**MFAP2 – Microfibrillar-associated protein 2, Bos taurus**

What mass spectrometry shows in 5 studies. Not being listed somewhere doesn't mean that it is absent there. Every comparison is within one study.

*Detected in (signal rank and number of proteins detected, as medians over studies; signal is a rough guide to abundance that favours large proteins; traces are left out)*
vitreous humor | #160 of 1200 (1 study)
anterior pituitary | #2200 of 3800 (1 study)

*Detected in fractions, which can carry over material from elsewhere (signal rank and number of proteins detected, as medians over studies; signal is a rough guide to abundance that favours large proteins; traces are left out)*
vitreous humor, extracellular vesicles | #32 of 970 (1 study)
oviduct, decellularized extracellular matrix | #99 of 2500 (1 study)
ovarian cortex, decellularized extracellular matrix | #86 of 1900 (1 study)
endometrium, decellularized extracellular matrix | #140 of 1900 (1 study)
ovarian medulla, decellularized extracellular matrix | #180 of 2200 (1 study)
articular cartilage, culture medium | #120 of 470 (1 study)
heart, mitochondria | #960 of 3500 (1 study)

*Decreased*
culture medium of knee articular cartilage explants from 1-2-week-old calves | TNFα/IL-6/sIL-6R cytokines vs untreated | 4.7x (n=3)
culture medium of knee articular cartilage explants from 1-2-week-old calves | injury plus cytokines vs untreated | 1.6x (n=3)

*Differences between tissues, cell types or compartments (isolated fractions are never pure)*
Bos taurus decellularized extracellular matrix | ovarian cortex vs ovarian medulla | 3x higher (n=10)